Title: Lias – Lipoyl synthase, mitochondrial, Mus musculus

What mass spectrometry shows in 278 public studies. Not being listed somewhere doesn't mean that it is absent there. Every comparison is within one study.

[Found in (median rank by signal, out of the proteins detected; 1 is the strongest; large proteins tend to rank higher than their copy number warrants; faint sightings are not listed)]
- CGR8 cells — rank 1200 of 6000 (1 study)
- cardiomyocytes — rank 1300 of 3900 (2 studies, 1100 to 1400)
- heart left ventricle — rank 1600 of 5000 (3 studies, 1400 to 2700)
- Neuro-2a cells — rank 1900 of 6900 (3 studies, 1400 to 2700)
- GT1-7 cells — rank 1500 of 4200 (1 study)
- hepatocytes — rank 1700 of 5300 (4 studies, 1200 to 4800)
- diaphragm — rank 2000 of 6100 (1 study)
- right ventricle — rank 1800 of 4900 (3 studies, 1700 to 1900)
- dorsal root ganglion — rank 2500 of 8800 (2 studies, 1000 to 3900)
- muscle-tendon junction — rank 1500 of 3400 (1 study)
- left ventricle — rank 1800 of 4800 (5 studies, 800 to 2400)
- right atrium — rank 2100 of 5500 (2 studies, 1500 to 2600)
- colon epithelium (Mus musculus with Citrobacter rodentium) — rank 2200 of 6300 (1 study)
- muscle stem cells — rank 2400 of 6900 (1 study)
- skeletal muscle fibers — rank 1300 of 1800 (1 study)
- heart infarct border zone — rank 1600 of 2900 (1 study)
- left atrium — rank 2200 of 5300 (2 studies, 1700 to 2700)
- brown adipose tissue — rank 2200 of 5300 (6 studies, 1600 to 2600)
- heart — rank 2100 of 4500 (21 studies, middle half 1800 to 2600)
- NSC-34 cells — rank 2500 of 6300 (1 study)
- MIN6 cells — rank 2900 of 8300 (1 study)
- lung fibroblasts — rank 2800 of 7100 (1 study)
- kidney tubules — rank 2600 of 6100 (2 studies, 2400 to 2800)
- intestinal epithelial cells — rank 2900 of 7300 (1 study)
- colon epithelial cells — rank 2600 of 5800 (4 studies, 2000 to 3100)
- Purkinje cells — rank 1800 of 2600 (1 study)
- glomerulus — rank 2700 of 6200 (4 studies, 2500 to 3000)
- immortalized macrophages — rank 2500 of 4900 (1 study)
- liver-recruited macrophages — rank 2400 of 4600 (1 study)
- Hoxb8 progenitor cells — rank 2500 of 4800 (1 study)
- skeletal muscle — rank 2400 of 4200 (6 studies, 1400 to 4200)
- small cell lung cancer cells — rank 2800 of 5700 (1 study)
- primary neurons — rank 3600 of 9200 (1 study)
- embryonic stem cells — rank 2800 of 5600 (17 studies, middle half 2400 to 3400)
- pancreatic cancer cells — rank 3200 of 7100 (1 study)
- intestinal organoids — rank 2600 of 4600 (1 study)
- subcutaneous adipose tissue — rank 3600 of 8700 (1 study)
- primary hepatocytes — rank 2700 of 4900 (2 studies, 2100 to 3300)
- muscle — rank 2300 of 3500 (1 study)
- retinal progenitor cells — rank 2700 of 4700 (1 study)
- mIMCD-3 cells — rank 2800 of 5100 (2 studies, 2200 to 3400)
- CLU177 cells — rank 2500 of 4100 (1 study)
- visceral adipose tissue — rank 3700 of 8700 (1 study)
- ML-1 cells — rank 3300 of 7000 (1 study)
- intestinal crypts — rank 2500 of 4100 (1 study)
- soleus muscle — rank 2800 of 4900 (4 studies, 2700 to 3000)
- ileum — rank 3100 of 6100 (1 study)
- hepatoma cells — rank 3700 of 8600 (1 study)
- immortalized bone marrow-derived macrophages — rank 3200 of 6300 (1 study)
- B16-F10 cells — rank 3500 of 7400 (1 study)
- Hepa 1-6 cells — rank 3200 of 6100 (2 studies, 1700 to 4700)
- blood progenitor cells — rank 3700 of 8300 (1 study)
- liver — rank 3100 of 5700 (45 studies, middle half 2600 to 3500)
- lung adenocarcinoma cells — rank 3100 of 5500 (1 study)
- CD8+ T cells — rank 3500 of 7100 (7 studies, 1900 to 4800)
- MutuDC cells — rank 3300 of 6400 (1 study)
- embryo head — rank 3600 of 7400 (1 study)
- MEF cells — rank 3000 of 5100 (1 study)
- primary myoblasts — rank 2700 of 4100 (1 study)
- jejunum — rank 3700 of 7600 (2 studies, 2300 to 5000)
- adipose tissue — rank 3400 of 6500 (1 study)
- gastrocnemius muscle — rank 2900 of 4700 (2 studies, 2500 to 3300)
- hematopoietic progenitor cells — rank 3400 of 6600 (1 study)
- small intestine — rank 3300 of 6000 (2 studies, 2800 to 3800)
- thalamus — rank 4000 of 8800 (1 study)
- calvarial osteoblasts — rank 3000 of 4800 (1 study)
- pluripotent stem cells — rank 3600 of 7000 (1 study)
- kidney medullary cells — rank 2800 of 4200 (1 study)
- thoracic aorta — rank 3900 of 7900 (1 study)
- N9 microglia — rank 3500 of 6300 (1 study)
- mini-oocytes — rank 3400 of 6000 (1 study)
- cortical neurons — rank 3700 of 7300 (2 studies, 3600 to 3900)
- fibroblasts — rank 3900 of 7900 (1 study)
- E0771 cells — rank 3400 of 6000 (1 study)
- preCFU-E bone marrow progenitors — rank 2900 of 4400 (1 study)
- RAW264.7 cells — rank 3300 of 5700 (2 studies, 3100 to 3600)
- hippocampal neurons — rank 4000 of 8000 (1 study)
- NIH-3T3 cells — rank 3400 of 5800 (4 studies, 2500 to 4700)
- epididymal white adipose tissue — rank 3100 of 4800 (1 study)
- Ba/F3 cells — rank 3300 of 5300 (2 studies, 3200 to 3500)
- cortex — rank 3800 of 6700 (1 study)
- distal colon — rank 3600 of 6000 (1 study)
- cerebral cortex — rank 3800 of 6800 (3 studies, 3600 to 5300)
- gonadal white adipocytes — rank 4100 of 7600 (1 study)
- IMG microglial cells — rank 4200 of 7700 (2 studies, 3500 to 4800)
- proximal colon — rank 3700 of 5900 (1 study)
- LLC cells — rank 3500 of 5500 (1 study)
- J774A.1 cells — rank 3700 of 5900 (1 study)
- B16 cells — rank 3600 of 5600 (1 study)
- head — rank 3700 of 5800 (1 study)
- BV-2 cells — rank 3800 of 6200 (3 studies, 3300 to 4300)
- kidney — rank 4000 of 6700 (10 studies, middle half 3400 to 4400)
- pancreas — rank 4200 of 7400 (2 studies, 3700 to 4800)
- BMA3.1A7 cells — rank 3700 of 5500 (1 study)
- C2C12 cells — rank 3900 of 6100 (2 studies, 3200 to 4600)
- γδT17 cells — rank 3900 of 6100 (1 study)
- bone marrow-derived macrophages — rank 4400 of 8000 (2 studies, 4000 to 4900)
- pancreatic islets — rank 4600 of 8400 (3 studies, 4000 to 5400)
- retina — rank 4300 of 7300 (1 study)
- gonadal adipose tissue — rank 4000 of 6400 (1 study)
- gastruloids — rank 3700 of 5500 (1 study)
- spleen — rank 4700 of 8300 (2 studies, 4500 to 4800)
- spinal cord macrophages — rank 4700 of 8400 (1 study)
- subcutaneous white adipose tissue — rank 4300 of 7100 (2 studies, 3900 to 4800)
- intestine — rank 4500 of 7800 (2 studies, 3900 to 5200)
- lymph node T cells — rank 4400 of 7000 (1 study)
- embryonic fibroblasts — rank 4300 of 6900 (11 studies, middle half 3400 to 4800)
- hypothalamus — rank 4200 of 6300 (3 studies, 4100 to 4400)
- large intestine — rank 4500 of 7300 (1 study)
- cortical astrocytes — rank 4300 of 6500 (1 study)
- MH22a cells — rank 4200 of 6300 (1 study)
- prefrontal cortex — rank 4300 of 6400 (1 study)
- splenic red pulp macrophages — rank 4300 of 6400 (1 study)
- cardiac outflow tract — rank 4200 of 6200 (1 study)
- neuroblastoma tumor — rank 4900 of 8200 (2 studies, 4100 to 5600)
- CD4+ T cells — rank 4600 of 7200 (4 studies, 4100 to 4900)
- astrocytes — rank 4400 of 6800 (2 studies, 4100 to 4800)
- stomach — rank 4800 of 8000 (2 studies, 4600 to 5000)
- peritoneal macrophages — rank 4400 of 6800 (1 study)
- T cells — rank 4400 of 6500 (2 studies, 4100 to 4700)
- activated B cells — rank 4800 of 7800 (2 studies, 4100 to 5500)
- striatum — rank 5100 of 8800 (1 study)
- testis — rank 5300 of 9600 (2 studies, 5100 to 5500)
- cytotoxic T cells — rank 4500 of 6800 (3 studies, 4400 to 4700)
- cerebellum — rank 4600 of 6900 (1 study)
- brain — rank 4900 of 7600 (9 studies, middle half 4000 to 5300)
- B cells — rank 4900 of 7500 (1 study)
- colon — rank 5500 of 9400 (2 studies, 5500 to 5600)
- spinal cord — rank 4700 of 6900 (1 study)
- round spermatids — rank 4800 of 7000 (1 study)
- lung — rank 5500 of 9100 (2 studies, 4900 to 6100)
- hippocampus — rank 5000 of 7300 (3 studies, 3800 to 5300)
- anterior presomitic mesoderm — rank 5100 of 7500 (1 study)
- somites — rank 5100 of 7500 (1 study)
- thymus — rank 5300 of 7900 (2 studies, 5300 to 5400)
- kidney glomerulus — rank 5600 of 8800 (1 study)

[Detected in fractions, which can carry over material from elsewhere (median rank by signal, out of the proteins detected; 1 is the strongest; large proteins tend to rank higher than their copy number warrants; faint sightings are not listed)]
- heart, mitochondria — rank 290 of 1300 (1 study)
- heart left ventricle, soluble fraction — rank 1400 of 5500 (1 study)

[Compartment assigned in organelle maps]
- mitochondrion — E14TG2a cells

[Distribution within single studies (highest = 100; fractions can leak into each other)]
- right ventricle 100, left ventricle 93, left atrium 46, right atrium 46
- blastocyst 100, morula 53, 8-cell embryo 35
- BV-2 cells 100, cultured microglia 7, microglia 6
- liver 100, kidney 87, brain 51
- heart 100, liver 67, kidney 62, skeletal muscle 38, down to stomach 15
- fractions of neural stem cells: nucleus 100, whole 54, cytosol 37
- fractions of 4T1 cells: blebbisomes 100, motile vesicles 97, 2800 g pellet 20, large extracellular vesicles 9

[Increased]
- 8-cell embryo vs 4-cell embryo [mouse oocytes and preimplantation embryos]: quantified only in 8-cell (n=3)
- LPS + IL-4 stimulation vs naive [primary B cells from mouse lymph nodes, activated in culture]: 2.3× (n=3)
- activated vs naive [primary B cells from mouse lymph nodes]: 3.1× (n=3)
- LPS and IL-4 (24 h) vs naive [CD19+ B cells sorted from lymph nodes of adult C57BL/6 mice]: 2.3× (n=3)
- TLR9 ligand added vs none, in wild-type B cells stimulated with anti-IgM and anti-CD40 [splenic CD23+ B cells from mice, purified and stimulated in vitro]: 1.4× (n=4)
- TLR9 ligand added vs none, in Rock1 knockout B cells stimulated with anti-IgM and anti-CD40 [splenic CD23+ B cells from mice, purified and stimulated in vitro]: 1.5× (n=4)
- anti-CD40 + IL-4 (40 h) vs naive [B cells purified from lymph nodes of adult C57BL/6 mice]: 1.9× (n=3)
- anti-IgM (40 h) vs naive [B cells purified from lymph nodes of adult C57BL/6 mice]: 3.3× (n=3)
- anti-IgM + anti-CD40 (40 h) vs naive [B cells purified from lymph nodes of adult C57BL/6 mice]: 4.1× (n=3)
- anti-IgM + anti-CD40 + IL-4 (40 h) vs naive [B cells purified from lymph nodes of adult C57BL/6 mice]: 3.9× (n=3)
- anti-IgM + IL-4 (40 h) vs naive [B cells purified from lymph nodes of adult C57BL/6 mice]: 2.7× (n=3)
- blastocyst vs full-grown oocyte [blastocysts from C57BL/6J female x PWK/PhJ male mice, cultured in vitro from 8-cell embryos vs full-grown oocytes of C57BL/6J female mice]: quantified only in Blastocyst (n=2)
- CD3/CD28 stimulation for 48 h vs not stimulated, Foxk1 knockout [CD8+ T cells from wild-type mice]: 2.1× (n=4)
- CYLD-deficient vs wild-type, day 4 of reprogramming [mouse embryonic fibroblasts and early iPSC colonies during reprogramming with Yamanaka factors]: 1.8× (n=3)
- day 3 vs day 0 of reprogramming, CYLD-deficient [mouse embryonic fibroblasts and early iPSC colonies during reprogramming with Yamanaka factors]: 1.7× (n=3)
- CLPP siRNA vs non-targeting control siRNA [mouse embryonic fibroblasts]: 1.8× (n=4)
- COX10 knockout vs wild type [gastrocnemius muscle of adult male mice]: 3.4× (n=3)
- Ssbp1 knockout vs control [ultrapure mitochondria isolated from hearts of 17-week-old mice]: 1.3× (n=5)
- DEN-induced tumor vs saline-treated liver [mitochondria isolated from liver of adult C3H/HeJ mice]: 2.1× (n=8)
- liver-specific Lonp1 knockout vs wild type [liver of mice]: 4.3× (n=3)
- zygotene vs leptotene spermatocytes [sorted male germ cells from mouse testis]: 2.3× (n=3)
- cold (5 °C) vs thermoneutral (30 °C), 3 weeks [subcutaneous white adipose tissue of male C57BL/6J mice]: 3.6× (n=5)

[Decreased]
- rapamycin vs no rapamycin, both with anti-IgM + anti-CD40 + IL-4 [primary B cells from mouse lymph nodes, activated in culture]: 2.1× (n=3)
- quizartinib (24 h) vs untreated [mouse Ba/F3 cells expressing FLT3-ITD with the insertion in the tyrosine kinase domain]: 1.8× (n=4)
- 24 h starvation vs untreated [cultured Kras-driven mouse cancer cells (PMXS vector control line)]: 1.5× (n=3)
- PD184352 (2 uM) vs no inhibitor, both GP33-stimulated for 24 h [CD8 T cells sorted from lymph nodes of P14 TCR-transgenic mice after in vitro peptide stimulation]: 1.9× (n=3)
- wild-type C. rodentium-attached cells (6 dpi) vs uninfected [EpCAM+ colonic epithelial cells sorted from distal colon of C57BL/6 mice]: 1.6× (n=3)
- CRM12 C. rodentium-attached cells (6 dpi) vs uninfected [EpCAM+ colonic epithelial cells sorted from distal colon of C57BL/6 mice]: 1.4× (n=3)
- Usp30 knockout vs wild type, both restimulated with anti-CD3 for 4.5 h [in vitro activated cytotoxic T lymphocytes from mouse, maintained in IL-2]: 1.7× (n=4)
- 200 nM halofuginone (5 h) vs untreated, in eIF2α S/S cells [mouse embryonic fibroblasts with wild-type eIF2α (S/S)]: 1.4× (n=2)
- 200 nM halofuginone (5 h) vs untreated, in eIF2α A/A cells [mouse embryonic fibroblasts with non-phosphorylatable eIF2α (S51A, A/A)]: 1.3× (n=2)
- mTOR inhibitor (48 h) vs untreated [mouse E14 embryonic stem cells]: 1.7× (n=3)
- medium from Atg7 knockout adipocytes vs medium from wild type adipocytes, both on high-fat diet [medium conditioned for 24 h by gonadal white adipose tissue adipocytes from high-fat-diet-fed mice]: 2.1× (n=4)
- day 4 neutrophils vs day 0 progenitors, control cells [neutrophils differentiated from mouse Hoxb8 cells for 4 days vs mouse Hoxb8 cell-derived progenitors, before differentiation]: 2.9× (n=3)
- differentiated enterocyte-like state (Wnt inhibition with IWP-2) vs crypt-like state (Wnt stimulation with CHIR99021) [mini-gut organoids grown from mouse Lgr5+ intestinal stem cells in Matrigel]: 2.1× (n=3)
- differentiated (Wnt inhibition, IWP-2) vs crypt-like (Wnt stimulation, CHIR99021) [mini-gut organoids grown in Matrigel from mouse Lgr5+ intestinal stem cells]: 2.2× (n=3)
- ethanol vs untreated, in wild-type cells [mouse kidney medullary (KM) cells]: 2.4× (n=3)
- hepatocyte-specific Atg7 knockout vs control [cytoplasmic fraction of livers from 3-month-old C57BL/6 mice]: 3.5×
- C26 tumour-bearing cachexia vs PBS control, both vehicle-treated [liver of adult male CD2F1 mice]: 1.5× (n=4)
- Neisseria OMVs (50 µg/mL, 24 h) vs PBS [mouse macrophages in culture]: 2.7× (n=3)
- LPS (100 ng/ml, 24 h) vs untrained [macrophages differentiated in culture from mouse Hoxb8 progenitors with M-CSF]: 2.3× (n=4)
- low arginine vs normal arginine medium, both with GCN2iB [mouse MBEC4 brain microvascular endothelial cells]: 1.6× (n=3)
- postnatal day 5 vs day 2 [oocytes isolated from mouse ovaries]: 2.4× (n=6)
- round spermatids vs late diplotene spermatocytes [sorted male germ cells from mouse testis]: 2.1× (n=3)

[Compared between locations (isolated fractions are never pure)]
- MoVes vs small EVs [extracellular vesicles from mouse 4T1 breast cancer cells]: quantified only in MoVes (n=3)
- MoVes vs large EVs [extracellular vesicles from mouse 4T1 breast cancer cells]: 9.8× higher (n=3)
- kidney vs brain [Mus musculus]: 1.7× higher (n=2)
- left atrium vs left ventricle [heart tissue of mice]: 2× lower (n=3)
- liver vs brain [Mus musculus]: 1.9× higher (n=2)
- nucleus vs whole cell input [mouse neural stem cells]: 1.9× higher (n=4)
- nucleus vs cytosol [mouse neural stem cells]: 2.7× higher (n=4)
- right atrium vs right ventricle [heart tissue of mice]: 2.2× lower (n=3)
- tendon vs central muscle [soleus muscle of mice, dissected into parts]: 2.9× lower (n=4)
- tendon vs muscle-tendon junction [soleus muscle of mice, dissected into parts]: 2.7× lower (n=4)